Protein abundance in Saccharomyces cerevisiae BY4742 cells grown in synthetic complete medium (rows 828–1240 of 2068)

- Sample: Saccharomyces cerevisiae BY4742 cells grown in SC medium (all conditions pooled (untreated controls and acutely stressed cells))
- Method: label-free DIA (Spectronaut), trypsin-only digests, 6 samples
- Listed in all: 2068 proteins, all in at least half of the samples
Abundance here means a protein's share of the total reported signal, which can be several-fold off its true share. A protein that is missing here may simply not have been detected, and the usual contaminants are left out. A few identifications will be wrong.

828. VTC2 | 48 ppm
829. PUF6 | 48 ppm
830. YMR295C | 47 ppm
831. ERG26 | 47 ppm
832. PHB2 | 47 ppm
833. YCR051W | 47 ppm
834. YKR018C | 47 ppm
835. SXM1 | 47 ppm
836. SSH1 | 47 ppm
837. SRP68 | 47 ppm
838. DDR48 | 46 ppm
839. MIA40 | 46 ppm
840. YMR027W | 46 ppm
841. GIM4 | 46 ppm
842. MDH2 | 46 ppm
843. LSG1 | 45 ppm
844. CDC12 | 45 ppm
845. NOC2 | 45 ppm
846. PRE4 | 45 ppm
847. YCF1 | 45 ppm
848. RFA2 | 45 ppm
849. TRM8 | 44 ppm
850. RPE1 | 44 ppm
851. APE1 | 44 ppm
852. PIM1 | 44 ppm
853. NPA3 | 44 ppm
854. CIR1 | 44 ppm
855. HEM1 | 44 ppm
856. RAP1 | 44 ppm
857. PCS60 | 43 ppm
858. RLP24 | 43 ppm
859. QNS1 | 43 ppm
860. TIF4632 | 43 ppm
861. ATP15 | 43 ppm
862. ABF1 | 43 ppm
863. CHS5 | 43 ppm
864. TUB3 | 43 ppm
865. GCD6 | 43 ppm
866. STO1 | 43 ppm
867. CDC11 | 42 ppm
868. HRP1 | 42 ppm
869. UTP10 | 42 ppm
870. ESF1 | 42 ppm
871. SER33 | 42 ppm
872. CDS1 | 42 ppm
873. SLA1 | 42 ppm
874. SNQ2 | 42 ppm
875. MNN2 | 42 ppm
876. IFA38 | 42 ppm
877. TOM1 | 41 ppm
878. CCW14 | 41 ppm
879. HSP78 | 41 ppm
880. RPB4 | 41 ppm
881. MAM33 | 41 ppm
882. UTP22 | 41 ppm
883. YSA1 | 41 ppm
884. CAP2 | 41 ppm
885. YET3 | 41 ppm
886. CDC28 | 41 ppm
887. GRX5 | 41 ppm
888. PDR16 | 41 ppm
889. LCB1 | 40 ppm
890. PTC2 | 40 ppm
891. YCK1 | 40 ppm
892. TPS3 | 40 ppm
893. SEC16 | 40 ppm
894. UBP3 | 40 ppm
895. TPD3 | 40 ppm
896. YHM2 | 40 ppm
897. NAN1 | 40 ppm
898. CAP1 | 40 ppm
899. PPT1 | 39 ppm
900. SHE10 | 39 ppm
901. RPA43 | 39 ppm
902. PEP1 | 39 ppm
903. BUD20 | 39 ppm
904. DCS1 | 39 ppm
905. TIM13 | 39 ppm
906. ARF2 | 39 ppm
907. OST1 | 39 ppm
908. RLP7 | 39 ppm
909. GTT1 | 38 ppm
910. FET3 | 38 ppm
911. ENT2 | 38 ppm
912. HSP26 | 38 ppm
913. UGA1 | 38 ppm
914. NUP60 | 38 ppm
915. YKL033W-A | 38 ppm
916. LOC1 | 38 ppm
917. NMA111 | 38 ppm
918. PRE7 | 38 ppm
919. NIT3 | 37 ppm
920. SAM4 | 37 ppm
921. YOL057W | 37 ppm
922. KRE6 | 37 ppm
923. SFB3 | 37 ppm
924. OLE1 | 37 ppm
925. MSC7 | 37 ppm
926. MSS116 | 37 ppm
927. EMP47 | 37 ppm
928. ESS1 | 37 ppm
929. SKP1 | 37 ppm
930. LSB3 | 37 ppm
931. TMA108 | 37 ppm
932. TSR1 | 37 ppm
933. PCM1 | 36 ppm
934. TOH1 | 36 ppm
935. NOP4 | 36 ppm
936. MRN1 | 36 ppm
937. NOP15 | 36 ppm
938. ERP2 | 36 ppm
939. EFM5 | 35 ppm
940. YMR178W | 35 ppm
941. YOL098C | 35 ppm
942. AYR1 | 35 ppm
943. MDM38 | 35 ppm
944. UBC13 | 35 ppm
945. EUG1 | 35 ppm
946. NSA2 | 35 ppm
947. SNF7 | 35 ppm
948. SUB1 | 35 ppm
949. PSP2 | 34 ppm
950. TOM22 | 34 ppm
951. GNP1 | 34 ppm
952. APE4 | 34 ppm
953. LEU9 | 34 ppm
954. NMT1 | 34 ppm
955. END3 | 34 ppm
956. SWP1 | 34 ppm
957. MF(ALPHA)1 | 34 ppm
958. HOG1 | 34 ppm
959. AIM2 | 34 ppm
960. PGM2 | 33 ppm
961. HMT1 | 33 ppm
962. IRC5 | 33 ppm
963. ENP1 | 33 ppm
964. RRP3 | 33 ppm
965. EMI2 | 33 ppm
966. SPE1 | 33 ppm
967. YGL185C | 33 ppm
968. COY1 | 33 ppm
969. NFS1 | 33 ppm
970. NCE102 | 33 ppm
971. RPA14 | 32 ppm
972. STF2 | 32 ppm
973. MYO5 | 32 ppm
974. CBF1 | 32 ppm
975. CDC39 | 32 ppm
976. PRO1 | 32 ppm
977. PRB1 | 32 ppm
978. XPT1 | 32 ppm
979. TMA17 | 32 ppm
980. CNB1 | 32 ppm
981. MRD1 | 32 ppm
982. PHO13 | 32 ppm
983. ALB1 | 32 ppm
984. NET1 | 32 ppm
985. ISW1 | 32 ppm
986. PRY2 | 31 ppm
987. MYO2 | 31 ppm
988. TIM10 | 31 ppm
989. RRS1 | 31 ppm
990. LSM12 | 31 ppm
991. RRP15 | 31 ppm
992. PSG1 | 31 ppm
993. DSE4 | 31 ppm
994. QCR7 | 31 ppm
995. FOL2 | 31 ppm
996. YOR283W | 31 ppm
997. IMP4 | 31 ppm
998. YJL068C | 31 ppm
999. MEC1 | 31 ppm
1000. UTP15 | 31 ppm
1001. CUP1-2 | 31 ppm
1002. ATG27 | 31 ppm
1003. HTZ1 | 31 ppm
1004. LAP2 | 30 ppm
1005. SDA1 | 30 ppm
1006. SCJ1 | 30 ppm
1007. ATP4 | 30 ppm
1008. FSF1 | 30 ppm
1009. YNL108C | 30 ppm
1010. STT3 | 30 ppm
1011. GPI16 | 30 ppm
1012. RPA34 | 30 ppm
1013. EAP1 | 30 ppm
1014. BCP1 | 30 ppm
1015. DST1 | 30 ppm
1016. ECM15 | 30 ppm
1017. TOP2 | 30 ppm
1018. RPC53 | 30 ppm
1019. SYP1 | 30 ppm
1020. SCD6 | 29 ppm
1021. CIC1 | 29 ppm
1022. YPR172W | 29 ppm
1023. OST2 | 29 ppm
1024. ERG27 | 29 ppm
1025. HGH1 | 29 ppm
1026. SCS7 | 29 ppm
1027. NAM7 | 29 ppm
1028. GLC8 | 29 ppm
1029. SRP72 | 29 ppm
1030. YBR085C-A | 29 ppm
1031. ACO2 | 29 ppm
1032. RFC3 | 29 ppm
1033. RFS1 | 29 ppm
1034. PUS7 | 28 ppm
1035. DBP9 | 28 ppm
1036. PRX1 | 28 ppm
1037. MNN9 | 28 ppm
1038. CYC8 | 28 ppm
1039. HEM13 | 28 ppm
1040. RPB3 | 28 ppm
1041. NUP57 | 28 ppm
1042. KTR3 | 28 ppm
1043. SDS22 | 28 ppm
1044. SHS1 | 28 ppm
1045. TIM9 | 28 ppm
1046. LTV1 | 28 ppm
1047. FES1 | 28 ppm
1048. VID27 | 28 ppm
1049. NUP159 | 28 ppm
1050. CWH41 | 28 ppm
1051. PAL1 | 28 ppm
1052. KEL3 | 28 ppm
1053. VPS21 | 28 ppm
1054. TMA64 | 27 ppm
1055. GPX2 | 27 ppm
1056. SAS10 | 27 ppm
1057. LSM5 | 27 ppm
1058. RDL2 | 27 ppm
1059. GCV2 | 27 ppm
1060. RNQ1 | 27 ppm
1061. UBC9 | 27 ppm
1062. YET1 | 27 ppm
1063. TIM8 | 27 ppm
1064. GCD7 | 27 ppm
1065. REP2 | 26 ppm
1066. ECM14 | 26 ppm
1067. GLO1 | 26 ppm
1068. VPS13 | 26 ppm
1069. SAG1 | 26 ppm
1070. YDL086W | 26 ppm
1071. ARG7 | 26 ppm
1072. ELO2 | 26 ppm
1073. ALT1 | 26 ppm
1074. PUT2 | 26 ppm
1075. VPS4 | 26 ppm
1076. MPP10 | 26 ppm
1077. MNN11 | 26 ppm
1078. GGC1 | 26 ppm
1079. MAK16 | 26 ppm
1080. DIG1 | 26 ppm
1081. YBT1 | 26 ppm
1082. HBS1 | 26 ppm
1083. BAT2 | 26 ppm
1084. LYS4 | 26 ppm
1085. NOP14 | 26 ppm
1086. SHE3 | 26 ppm
1087. TMA46 | 25 ppm
1088. RPB11 | 25 ppm
1089. SRP14 | 25 ppm
1090. SEH1 | 25 ppm
1091. GLO2 | 25 ppm
1092. ERG3 | 25 ppm
1093. MGM101 | 25 ppm
1094. PRD1 | 25 ppm
1095. KRR1 | 25 ppm
1096. TY1B-MR2 | 25 ppm
1097. BNA6 | 25 ppm
1098. NTH1 | 25 ppm
1099. OSH6 | 25 ppm
1100. ROK1 | 25 ppm
1101. NIP7 | 24 ppm
1102. DDP1 | 24 ppm
1103. RPB10 | 24 ppm
1104. HXT1 | 24 ppm
1105. SBH2 | 24 ppm
1106. SOF1 | 24 ppm
1107. YIL002W-A | 24 ppm
1108. UTP4 | 24 ppm
1109. CDC21 | 24 ppm
1110. PTH2 | 24 ppm
1111. DIM1 | 24 ppm
1112. PGA2 | 24 ppm
1113. ELP3 | 23 ppm
1114. PMR1 | 23 ppm
1115. YPK1 | 23 ppm
1116. RMT2 | 23 ppm
1117. UTP14 | 23 ppm
1118. EXP1 | 23 ppm
1119. TY1B-MR1 | 23 ppm
1120. MNN10 | 23 ppm
1121. ERG5 | 23 ppm
1122. CDC73 | 23 ppm
1123. ADE8 | 23 ppm
1124. VIP1 | 23 ppm
1125. AAP1 | 23 ppm
1126. DBP10 | 23 ppm
1127. COQ5 | 23 ppm
1128. PTC3 | 23 ppm
1129. YMR074C | 23 ppm
1130. TIM11 | 23 ppm
1131. ARP5 | 23 ppm
1132. NOB1 | 23 ppm
1133. NBR9 | 23 ppm
1134. ERG12 | 22 ppm
1135. CKB1 | 22 ppm
1136. ARC19 | 22 ppm
1137. ATP14 | 22 ppm
1138. TAN1 | 22 ppm
1139. YFR006W | 22 ppm
1140. CHZ1 | 22 ppm
1141. LHS1 | 22 ppm
1142. RTT102 | 22 ppm
1143. DLD2 | 22 ppm
1144. AMD1 | 22 ppm
1145. RIX7 | 21 ppm
1146. MOG1 | 21 ppm
1147. SSO1 | 21 ppm
1148. MCM3 | 21 ppm
1149. RAS1 | 21 ppm
1150. BNA1 | 21 ppm
1151. YML131W | 21 ppm
1152. TCD2 | 21 ppm
1153. AIM29 | 21 ppm
1154. YGR210C | 21 ppm
1155. PIN3 | 21 ppm
1156. GET2 | 21 ppm
1157. UTR4 | 21 ppm
1158. ERG4 | 21 ppm
1159. SNF4 | 21 ppm
1160. SPA2 | 21 ppm
1161. RRP17 | 21 ppm
1162. BDH1 | 21 ppm
1163. EMP70 | 21 ppm
1164. ECM29 | 21 ppm
1165. TWF1 | 21 ppm
1166. SER2 | 21 ppm
1167. PFD1 | 20 ppm
1168. SDH1 | 20 ppm
1169. IMD2 | 20 ppm
1170. PAT1 | 20 ppm
1171. RRP1 | 20 ppm
1172. REB1 | 20 ppm
1173. ASF1 | 20 ppm
1174. LSB1 | 20 ppm
1175. NAS6 | 20 ppm
1176. SOL2 | 20 ppm
1177. CWH43 | 20 ppm
1178. PPH22 | 20 ppm
1179. BMS1 | 20 ppm
1180. ARD1 | 20 ppm
1181. PXR1 | 20 ppm
1182. SHR3 | 20 ppm
1183. PLP2 | 20 ppm
1184. TCB2 | 20 ppm
1185. AIM45 | 20 ppm
1186. DTD1 | 20 ppm
1187. NAB3 | 20 ppm
1188. RFC2 | 20 ppm
1189. MNN5 | 20 ppm
1190. GSY2 | 20 ppm
1191. SST2 | 19 ppm
1192. RPF2 | 19 ppm
1193. LYS1 | 19 ppm
1194. DRE2 | 19 ppm
1195. LSM2 | 19 ppm
1196. SLY1 | 19 ppm
1197. PPX1 | 19 ppm
1198. LTP1 | 19 ppm
1199. SNC2 | 19 ppm
1200. DID2 | 19 ppm
1201. RTG2 | 19 ppm
1202. ELP2 | 19 ppm
1203. BEM2 | 19 ppm
1204. TDA3 | 19 ppm
1205. TOM20 | 19 ppm
1206. RRP14 | 19 ppm
1207. NOP53 | 19 ppm
1208. MEU1 | 19 ppm
1209. ARC18 | 19 ppm
1210. RPO31 | 19 ppm
1211. CKS1 | 19 ppm
1212. TPO3 | 19 ppm
1213. UTP11 | 19 ppm
1214. TRM112 | 18 ppm
1215. ELF1 | 18 ppm
1216. ERG25 | 18 ppm
1217. SEY1 | 18 ppm
1218. NOT3 | 18 ppm
1219. ATP18 | 18 ppm
1220. NPL6 | 18 ppm
1221. DNM1 | 18 ppm
1222. YGL039W | 18 ppm
1223. CHA1 | 18 ppm
1224. SSF1 | 18 ppm
1225. PBS2 | 18 ppm
1226. MSH2 | 18 ppm
1227. VRP1 | 18 ppm
1228. USO1 | 18 ppm
1229. TIM23 | 18 ppm
1230. SNF1 | 18 ppm
1231. YME2 | 18 ppm
1232. DCP2 | 18 ppm
1233. RPC82 | 18 ppm
1234. GCD2 | 18 ppm
1235. SNL1 | 18 ppm
1236. ATP20 | 18 ppm
1237. RET3 | 17 ppm
1238. RCK2 | 17 ppm
1239. CTR9 | 17 ppm
1240. SEC72 | 17 ppm